Title: FAXC – Ubiquinone biosynthesis O-methyltransferase, mitochondrial, Sus scrofa

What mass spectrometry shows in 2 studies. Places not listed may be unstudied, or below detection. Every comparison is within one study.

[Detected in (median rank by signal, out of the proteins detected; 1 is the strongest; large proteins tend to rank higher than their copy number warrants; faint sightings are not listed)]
  kidney — no. 1400 of 3300 (1 study)
  cecum — no. 1800 of 3500 (1 study)
  proximal colon — no. 2300 of 3500 (1 study)